Proteome of laser-microdissected classical Hodgkin lymphoma cells from a human lymph node with composite lymphoma (1 to 506 of 3039)

Classical Hodgkin lymphoma regions were cut by laser capture microdissection from a formalin-fixed, paraffin-embedded lymph node in which Hodgkin lymphoma coexisted with small lymphocytic lymphoma. In Hodgkin lymphoma the malignant Hodgkin and Reed-Sternberg cells are rare and large, and they are surrounded by T cells, macrophages and granulocytes, so captured material can include some of these neighbours.

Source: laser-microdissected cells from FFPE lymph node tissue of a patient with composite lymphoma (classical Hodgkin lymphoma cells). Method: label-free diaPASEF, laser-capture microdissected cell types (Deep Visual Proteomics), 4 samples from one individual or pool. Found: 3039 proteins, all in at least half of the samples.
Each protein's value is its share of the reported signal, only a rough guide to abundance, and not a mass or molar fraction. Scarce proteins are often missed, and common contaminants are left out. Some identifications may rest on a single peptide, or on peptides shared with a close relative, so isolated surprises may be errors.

H2AX/H2AC21 [P16104]: 8%; H2BC12L/H2BC1 [P57053]: 7.3%; POTEF/POTEI/ACTB/… [A5A3E0]: 6.7%; ACTB/ACTG1/ACTA1 [P60709]: 3.1%; H1-4/H1-3/H1-2 [P10412]: 2.2%; TUBB/TUBB3/TUBB2A/… [P07437]: 1.4%; H1-5 [P16401]: 1.3%; EEF1A1 [P68104]: 1.2%; PKM [P14618]: 1.1%; VIM [P08670]: 1%; H4C1 [P62805]: 0.81%; PFN1 [P07737]: 0.76%.
UBB/UBC/RPS27A/… [P0CG47]: 0.72%; GAPDH [P04406]: 0.71%; HSPA8 [P11142]: 0.66%; CORO1A [P31146]: 0.6%; NPM1 [P06748]: 0.56%; TPM3/TPM2/TPM1/… [P06753]: 0.52%; PPIA [P62937]: 0.51%; ENO1 [P06733]: 0.5%; H2AC4/H2AC18/H2AC25 [P04908]: 0.43%; LCP1 [P13796]: 0.39%; HNRNPA2B1 [P22626]: 0.38%; TUBB4A/TUBB/TUBB4B/… [P04350]: 0.38%.
TPI1 [P60174]: 0.37%; HNRNPU [Q00839]: 0.37%; PRDX1/PRDX4 [Q06830]: 0.36%; EEF2/EFTUD2 [P13639]: 0.35%; HSP90AB1 [P08238]: 0.34%; PRDX2/PRDX1 [P32119]: 0.33%; CFL1 [P23528]: 0.33%; TUBA4A [P68366]: 0.31%; HSP90AA1/HSP90AB1 [P07900]: 0.29%; ACTBL2 [Q562R1]: 0.29%; H3C1/H3-3A/H3C15 [P68431]: 0.29%; MCM5 [P33992]: 0.28%.
HNRNPM [P52272]: 0.28%; LMNB1 [P20700]: 0.27%; ARHGDIB [P52566]: 0.27%; LDHA [P00338]: 0.27%; TMSB4X/TMSB10 [P62328]: 0.26%; TXN [P10599]: 0.26%; TUBA1A [Q71U36]: 0.26%; H1-3 [P16402]: 0.25%; PEBP1 [P30086]: 0.25%; H1-2 [P16403]: 0.25%; NCL [P19338]: 0.25%; LDHB [P07195]: 0.24%.
HNRNPA1 [P09651]: 0.24%; ATP5F1A [P25705]: 0.24%; RAB5A [P20339]: 0.23%; TAGLN2 [P37802]: 0.23%; FABP5 [Q01469]: 0.22%; HNRNPC [P07910]: 0.22%; ALDOA [P04075]: 0.21%; COTL1 [Q14019]: 0.21%; EIF4A1/EIF4A2 [P60842]: 0.21%; HBD/HBB [P02042]: 0.21%; LSP1 [P33241]: 0.21%; YWHAQ/YWHAB/YWHAG/… [P27348]: 0.21%.
ATP5F1B [P06576]: 0.2%; PSME1 [Q06323]: 0.2%; RPL6 [Q02878]: 0.2%; RPL23A [P62750]: 0.2%; NONO [Q15233]: 0.2%; CALM1/CALM2/CALM3 [P0DP23]: 0.19%; MYL6 [P60660]: 0.19%; DDX5/DDX17 [P17844]: 0.18%; HSPA5/HSPA8/HSPA2 [P11021]: 0.18%; HSPA9 [P38646]: 0.18%; ANXA6 [P08133]: 0.18%; MSN [P26038]: 0.18%.
YWHAZ [P63104]: 0.17%; MYH9 [P35579]: 0.17%; PGK1 [P00558]: 0.17%; H2AZ1/H2AZ2 [P0C0S5]: 0.17%; HNRNPK [P61978]: 0.17%; H2BC1 [Q96A08]: 0.17%; RPS14 [P62263]: 0.16%; COL1A2 [P08123]: 0.15%; COL6A3 [P12111]: 0.15%; KHDRBS1 [Q07666]: 0.15%; PA2G4 [Q9UQ80]: 0.15%; RPSA [P08865]: 0.15%.
H2BC17/H2BC3 [P23527]: 0.15%; HSPD1 [P10809]: 0.14%; RAC2/RAC1 [P15153]: 0.14%; HSPE1 [P61604]: 0.14%; HSP90B1 [P14625]: 0.14%; PARK7 [Q99497]: 0.14%; DDX39A/DDX39B [O00148]: 0.14%; HMGB1 [P09429]: 0.14%; RPL12 [P30050]: 0.14%; CLIC1 [O00299]: 0.13%; NLN [Q9BYT8]: 0.13%; RBMX/RBMXL1 [P38159]: 0.13%.
SH3BGRL3 [Q9H299]: 0.13%; PTMA [P06454]: 0.13%; CCT2 [P78371]: 0.13%; PDIA3 [P30101]: 0.13%; DNTTIP2 [Q5QJE6]: 0.13%; RPL15 [P61313]: 0.12%; RAN [P62826]: 0.12%; SRSF3 [P84103]: 0.12%; MCM2 [P49736]: 0.12%; S100A4 [P26447]: 0.12%; SET [Q01105]: 0.12%; SFPQ [P23246]: 0.12%.
RPL13 [P26373]: 0.12%; PCBP1 [Q15365]: 0.12%; PSMA4 [P25789]: 0.11%; MFHAS1 [Q9Y4C4]: 0.11%; IGHG1/IGHG2 [P01857]: 0.11%; LAP3 [P28838]: 0.11%; SHMT2 [P34897]: 0.11%; H2AC18 [Q6FI13]: 0.11%; KPNB1 [Q14974]: 0.11%; LMNA [P02545]: 0.11%; IQGAP1 [P46940]: 0.11%; COL6A1 [P12109]: 0.11%.
EIF3CL/EIF3C [B5ME19]: 0.1%; EZR [P15311]: 0.1%; ANP32A [P39687]: 0.1%; YWHAH [Q04917]: 0.1%; SOD1 [P00441]: 0.1%; EIF4A3/EIF4A1/EIF4A2 [P38919]: 0.1%; HNRNPD [Q14103]: 0.1%; CCT8 [P50990]: 0.098%; NASP [P49321]: 0.098%; MDH1 [P40925]: 0.098%; RPL29 [P47914]: 0.097%; RPL27A [P46776]: 0.097%.
DHX9 [Q08211]: 0.096%; CS [O75390]: 0.096%; FLNA [P21333]: 0.095%; TPT1 [P13693]: 0.095%; KHSRP [Q92945]: 0.095%; UBE2N [P61088]: 0.095%; GNAI2/GNAI3/GNAS [P04899]: 0.095%; RPL32 [P62910]: 0.094%; MIF [P14174]: 0.094%; TYMP [P19971]: 0.091%; TMEM109 [Q9BVC6]: 0.09%; RPS10 [P46783]: 0.089%.
ARPC5 [O15511]: 0.088%; PGAM1 [P18669]: 0.088%; CAP1 [Q01518]: 0.088%; TRA2B [P62995]: 0.088%; ANXA5 [P08758]: 0.087%; MACROH2A1/MACROH2A2 [O75367]: 0.086%; RPS12 [P25398]: 0.086%; THRAP3 [Q9Y2W1]: 0.086%; FUBP1 [Q96AE4]: 0.086%; SND1 [Q7KZF4]: 0.085%; RPS8 [P62241]: 0.084%; GIMAP4 [Q9NUV9]: 0.083%.
WDR1 [O75083]: 0.083%; HSPA1A/HSPA1B [P0DMV8]: 0.083%; HSPB1 [P04792]: 0.082%; COL6A2 [P12110]: 0.082%; LASP1 [Q14847]: 0.081%; GANAB [Q14697]: 0.081%; PARP1 [P09874]: 0.081%; S100A11 [P31949]: 0.081%; ANXA2 [P07355]: 0.08%; RPL8 [P62917]: 0.08%; SRSF7 [Q16629]: 0.08%; TUBB2A/TUBB2B [Q13885]: 0.079%.
STIP1 [P31948]: 0.078%; TLN1 [Q9Y490]: 0.078%; S100A6 [P06703]: 0.077%; DBI [P07108]: 0.077%; GPI [P06744]: 0.077%; TKT [P29401]: 0.076%; CCT3 [P49368]: 0.076%; TMPO [P42166]: 0.075%; ELAVL1 [Q15717]: 0.074%; GSN [P06396]: 0.074%; IL16 [Q14005]: 0.074%; ERH [P84090]: 0.074%.
XRCC6 [P12956]: 0.074%; SUB1 [P53999]: 0.073%; SNRPGP15/SNRPG [A8MWD9]: 0.073%; XRCC5 [P13010]: 0.072%; PSMD11 [O00231]: 0.072%; APOA1 [P02647]: 0.071%; SAMHD1 [Q9Y3Z3]: 0.07%; GSTO1 [P78417]: 0.069%; YWHAB [P31946]: 0.069%; DLST [P36957]: 0.069%; SRSF4/SRSF5/SRSF6 [Q08170]: 0.069%; COL1A1 [P02452]: 0.068%.
HNRNPL [P14866]: 0.068%; MAP1A [P78559]: 0.068%; AK2 [P54819]: 0.068%; SCP2 [P22307]: 0.067%; TUFM [P49411]: 0.067%; GDI1/GDI2 [P31150]: 0.066%; RPS23 [P62266]: 0.066%; H2AC21 [Q8IUE6]: 0.066%; UBA1 [P22314]: 0.066%; HNRNPF [P52597]: 0.066%; ARPC3 [O15145]: 0.066%; RPS11 [P62280]: 0.066%.
RPL10A [P62906]: 0.066%; API5 [Q9BZZ5]: 0.066%; SERPINA1 [P01009]: 0.065%; PSMA1 [P25786]: 0.065%; CCT4 [P50991]: 0.065%; STAT1 [P42224]: 0.065%; RPL30 [P62888]: 0.064%; ACTA2/ACTG2 [P62736]: 0.064%; WARS1 [P23381]: 0.064%; TRIM28 [Q13263]: 0.063%; MYL12B/MYL12A [O14950]: 0.063%; SSBP1 [Q04837]: 0.062%.
PSMB8 [P28062]: 0.062%; RPLP2 [P05387]: 0.062%; CAPG [P40121]: 0.061%; VCP [P55072]: 0.061%; RPS3 [P23396]: 0.06%; ILF3 [Q12906]: 0.06%; RPS9 [P46781]: 0.06%; MYL1/MYL3 [P05976]: 0.06%; ALOX5AP [P20292]: 0.059%; RACK1 [P63244]: 0.059%; TALDO1 [P37837]: 0.059%; BLM [P54132]: 0.058%.
HNRNPDL [O14979]: 0.058%; PCNA [P12004]: 0.058%; MATR3 [P43243]: 0.058%; HMGB2 [P26583]: 0.057%; RAB11B [Q15907]: 0.057%; HNRNPR/SYNCRIP [O43390]: 0.057%; POLE2 [P56282]: 0.057%; EIF4H [Q15056]: 0.057%; LTA4H [P09960]: 0.057%; EEF1B2 [P24534]: 0.056%; YWHAG [P61981]: 0.056%; UFC1 [Q9Y3C8]: 0.056%.
ACTR3 [P61158]: 0.056%; HCLS1 [P14317]: 0.055%; MDH2 [P40926]: 0.055%; H1-10 [Q92522]: 0.055%; HNRNPH1/HNRNPH2 [P31943]: 0.055%; PGLS [O95336]: 0.055%; FUS/TAF15 [P35637]: 0.055%; PSMB1 [P20618]: 0.055%; EIF5A [P63241]: 0.055%; CCT6A [P40227]: 0.054%; EEF1D [P29692]: 0.054%; ARPC4 [P59998]: 0.054%.
RBM25 [P49756]: 0.054%; RPL35A [P18077]: 0.053%; ARHGDIA [P52565]: 0.053%; TAPBP [O15533]: 0.053%; SF3B2 [Q13435]: 0.053%; SUMO1 [P63165]: 0.052%; RPS6 [P62753]: 0.052%; RPL4 [P36578]: 0.051%; PHB1 [P35232]: 0.051%; CAT [P04040]: 0.051%; RPS6KB1 [P23443]: 0.051%; RPL9 [P32969]: 0.05%.
HADHB [P55084]: 0.05%; LSM2 [Q9Y333]: 0.05%; NOP58 [Q9Y2X3]: 0.05%; PPP2R1A [P30153]: 0.05%; DDX21 [Q9NR30]: 0.049%; RPL3 [P39023]: 0.049%; PPIB [P23284]: 0.049%; TGFBI [Q15582]: 0.048%; RBM14 [Q96PK6]: 0.048%; PABPC1 [P11940]: 0.048%; COLQ [Q9Y215]: 0.048%; RPS19 [P39019]: 0.048%.
RPL7 [P18124]: 0.048%; RPL28 [P46779]: 0.047%; LGALS1 [P09382]: 0.047%; U2AF2 [P26368]: 0.047%; PSMA5 [P28066]: 0.046%; CAPZA2/CAPZA1 [P47755]: 0.046%; UQCRFS1 [P47985]: 0.046%; COX6C [P09669]: 0.046%; SOD2 [P04179]: 0.046%; GLS2 [Q9UI32]: 0.045%; RPS4X [P62701]: 0.045%; PTPN6 [P29350]: 0.045%.
RPL5 [P46777]: 0.045%; HSD17B10 [Q99714]: 0.044%; TUBB4B [P68371]: 0.044%; HNRNPH3 [P31942]: 0.043%; SNRNP70 [P08621]: 0.043%; ILF2 [Q12905]: 0.043%; SF3B1 [O75533]: 0.043%; PTBP1 [P26599]: 0.043%; NME2 [P22392]: 0.043%; PHB2 [Q99623]: 0.042%; RPL19 [P84098]: 0.042%; RTCB [Q9Y3I0]: 0.042%.
ATIC [P31939]: 0.042%; MVP [Q14764]: 0.042%; RPS21 [P63220]: 0.041%; PRKCSH [P14314]: 0.041%; PSMA7 [O14818]: 0.041%; RAP1B/RAP1A [P61224]: 0.041%; NAP1L1/NAP1L4 [P55209]: 0.041%; CAND1 [Q86VP6]: 0.041%; PSMC3 [P17980]: 0.041%; ETFB [P38117]: 0.04%; CALR [P27797]: 0.04%; CBX3 [Q13185]: 0.04%.
PRKDC [P78527]: 0.04%; SARNP [P82979]: 0.04%; PSME2 [Q9UL46]: 0.04%; STMN1 [P16949]: 0.04%; GMFG/GMFB [O60234]: 0.04%; HK1/HKDC1 [P19367]: 0.04%; TPM4 [P67936]: 0.04%; SERBP1 [Q8NC51]: 0.039%; CCT7 [Q99832]: 0.039%; ACTN4/ACTN1 [O43707]: 0.039%; HINT1 [P49773]: 0.039%; PDCD4 [Q53EL6]: 0.039%.
RPL24 [P83731]: 0.038%; TAP2 [Q03519]: 0.038%; PABPN1 [Q86U42]: 0.038%; RPS20 [P60866]: 0.038%; AFG2B [Q9BVQ7]: 0.038%; RPL26 [P61254]: 0.038%; MAT2B [Q9NZL9]: 0.038%; SLC25A5/SLC25A6 [P05141]: 0.038%; PDLIM1 [O00151]: 0.038%; GARRE1 [O15063]: 0.038%; DDOST [P39656]: 0.038%; CPPED1 [Q9BRF8]: 0.037%.
SEPTIN7 [Q16181]: 0.037%; RAB1A/RAB1B [P62820]: 0.037%; CANX [P27824]: 0.037%; CAPZB [P47756]: 0.037%; NPM3 [O75607]: 0.037%; LMNB2 [Q03252]: 0.036%; HNRNPA0 [Q13151]: 0.036%; ARPC1B [O15143]: 0.036%; RSL1D1 [O76021]: 0.036%; IMPDH2 [P12268]: 0.036%; CDK14/CDK4/CDK2/… [O94921]: 0.036%; PRPF19 [Q9UMS4]: 0.036%.
CBR1 [P16152]: 0.036%; TSTD1 [Q8NFU3]: 0.036%; ACTR2 [P61160]: 0.036%; RPS16 [P62249]: 0.036%; RUVBL2 [Q9Y230]: 0.035%; CYFIP2 [Q96F07]: 0.035%; TCP1 [P17987]: 0.035%; CNDP2 [Q96KP4]: 0.035%; EXOC3L4 [Q17RC7]: 0.035%; RPS7 [P62081]: 0.035%; SERPINB1 [P30740]: 0.035%; ANXA1 [P04083]: 0.035%.
POTEI/POTEKP [P0CG38]: 0.035%; PTBP3/PTBP1 [O95758]: 0.034%; NOP2 [P46087]: 0.034%; EEF1G [P26641]: 0.034%; SF3B3 [Q15393]: 0.034%; SEPTIN1 [Q8WYJ6]: 0.034%; MCM7 [P33993]: 0.034%; UBE2M [P61081]: 0.034%; PIP4K2A [P48426]: 0.034%; CCAR1 [Q8IX12]: 0.034%; P4HB [P07237]: 0.034%; NUTF2 [P61970]: 0.034%.
MCM3 [P25205]: 0.034%; CAPZA1 [P52907]: 0.034%; RPS3A [P61247]: 0.033%; DBNL [Q9UJU6]: 0.033%; CSK [P41240]: 0.033%; PGM2 [Q96G03]: 0.033%; GDI2 [P50395]: 0.033%; FARSA [Q9Y285]: 0.033%; HSPH1 [Q92598]: 0.033%; HNRNPA3 [P51991]: 0.033%; FEN1 [P39748]: 0.033%; PRDX3 [P30048]: 0.033%.
HLA-A [P04439]: 0.032%; RNH1 [P13489]: 0.032%; PHYKPL [Q8IUZ5]: 0.032%; GBP1/GBP2 [P32455]: 0.032%; THUMPD1 [Q9NXG2]: 0.032%; NHERF1 [O14745]: 0.032%; LBR [Q14739]: 0.032%; ACO2 [Q99798]: 0.032%; COPA [P53621]: 0.032%; TRIR [Q9BQ61]: 0.032%; DNAJA1 [P31689]: 0.032%; EWSR1 [Q01844]: 0.032%.
RBM39 [Q14498]: 0.032%; BLVRA [P53004]: 0.032%; GSR [P00390]: 0.032%; MRTO4 [Q9UKD2]: 0.031%; PDIA6 [Q15084]: 0.031%; TF [P02787]: 0.031%; IGKC [P01834]: 0.031%; RANBP1 [P43487]: 0.031%; HLA-DRA [P01903]: 0.031%; ATAD3A [Q9NVI7]: 0.031%; TXNDC17 [Q9BRA2]: 0.031%; RUVBL1 [Q9Y265]: 0.03%.
TPP1 [O14773]: 0.03%; DPYSL2 [Q16555]: 0.03%; CCT5 [P48643]: 0.03%; RPS25 [P62851]: 0.03%; MAT2A [P31153]: 0.03%; ATP5PO [P48047]: 0.03%; PSMD2 [Q13200]: 0.029%; MCM6 [Q14566]: 0.029%; WIPF1 [O43516]: 0.029%; MAPK1 [P28482]: 0.029%; GLOD4 [Q9HC38]: 0.029%; RPL11 [P62913]: 0.029%.
DDX17 [Q92841]: 0.029%; STK4 [Q13043]: 0.029%; CCAR2 [Q8N163]: 0.029%; PLEC [Q15149]: 0.029%; PCBP2 [Q15366]: 0.029%; RPL31 [P62899]: 0.029%; TNC [P24821]: 0.028%; APRT [P07741]: 0.028%; EMD [P50402]: 0.028%; PRPF8 [Q6P2Q9]: 0.028%; SF3A1 [Q15459]: 0.028%; SRRM2 [Q9UQ35]: 0.028%.
SPTBN1 [Q01082]: 0.028%; SRSF6 [Q13247]: 0.028%; TCEA1 [P23193]: 0.028%; PNP [P00491]: 0.028%; BCAP31 [P51572]: 0.028%; SRI [P30626]: 0.028%; RPS17 [P08708]: 0.028%; SNRPD3 [P62318]: 0.028%; BAX [Q07812]: 0.027%; AIP [O00170]: 0.027%; HNRNPUL2 [Q1KMD3]: 0.027%; AHCY [P23526]: 0.027%.
RPS5 [P46782]: 0.027%; VCL [P18206]: 0.027%; CPSF6 [Q16630]: 0.027%; CBR3/CBR1 [O75828]: 0.027%; ALDH9A1 [P49189]: 0.027%; ETF1 [P62495]: 0.027%; EML4 [Q9HC35]: 0.027%; MX1 [P20591]: 0.026%; ANXA7 [P20073]: 0.026%; XRN2 [Q9H0D6]: 0.026%; NAGK [Q9UJ70]: 0.026%; C3 [P01024]: 0.026%.
U2AF1 [Q01081]: 0.026%; PFAS [O15067]: 0.026%; DUT [P33316]: 0.026%; RPN1 [P04843]: 0.026%; CORO7 [P57737]: 0.026%; ERP29 [P30040]: 0.026%; EXOSC3 [Q9NQT5]: 0.026%; EFHD2 [Q96C19]: 0.025%; CCDC12 [Q8WUD4]: 0.025%; KARS1 [Q15046]: 0.025%; ARPC2 [O15144]: 0.025%; PSMA3 [P25788]: 0.025%.
DHX15 [O43143]: 0.025%; SHROOM3 [Q8TF72]: 0.025%; ATP5IF1 [Q9UII2]: 0.025%; SNRPD2 [P62316]: 0.025%; PGD [P52209]: 0.025%; SRSF1 [Q07955]: 0.025%; ZNF207 [O43670]: 0.025%; MYBBP1A [Q9BQG0]: 0.025%; COPB2 [P35606]: 0.025%; UBE2V1/UBE2V2 [Q13404]: 0.025%; IGHA1 [P01876]: 0.025%; ATE1 [O95260]: 0.025%.
ECH1 [Q13011]: 0.025%; FTH1 [P02794]: 0.025%; LRRC47 [Q8N1G4]: 0.025%; SF3A2 [Q15428]: 0.024%; PSMC1 [P62191]: 0.024%; SUMO3/SUMO2/SUMO4 [P55854]: 0.024%; ITGB2 [P05107]: 0.024%; SEPTIN9 [Q9UHD8]: 0.024%; TFRC [P02786]: 0.024%; CSTB [P04080]: 0.024%; RPL17 [P18621]: 0.024%; ACAA2 [P42765]: 0.024%.
RPL36 [Q9Y3U8]: 0.024%; TAF15 [Q92804]: 0.024%; FDPS [P14324]: 0.024%; DDX3X [O00571]: 0.024%; FH [P07954]: 0.024%; ACAT1 [P24752]: 0.024%; SNX2 [O60749]: 0.024%; AHNAK [Q09666]: 0.024%; DNPH1 [O43598]: 0.024%; PSMA2 [P25787]: 0.024%; ANXA11 [P50995]: 0.024%; CAPNS1 [P04632]: 0.024%.
TNPO1 [Q92973]: 0.023%; UBTF [P17480]: 0.023%.

Histones, actin, tubulin and glycolytic enzymes dominate, with the replication licensing factor MCM5 among the most abundant proteins, in keeping with proliferating cells. The four replicates are technical repeats from a single patient.